Gallus gallus C14H7orf26 – Uncharacterized protein [A0A1D5PRL7]

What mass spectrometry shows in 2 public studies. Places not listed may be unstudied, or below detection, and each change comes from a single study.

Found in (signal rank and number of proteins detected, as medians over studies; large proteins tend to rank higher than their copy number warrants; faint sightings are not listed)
- midbrain  no. 3800 of 5800 (1 study)
- chondrogenic micromass culture  no. 3900 of 5900 (1 study)

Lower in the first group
- day 15 vs day 1 of chondrogenic culture — chondrogenic micromass cultures from chicken embryonic limb bud chondroprogenitor cells — quantified only in Day 1 (n=3)
- day 6 vs day 1 of chondrogenic culture — chondrogenic micromass cultures from chicken embryonic limb bud chondroprogenitor cells — 2.3x (n=3)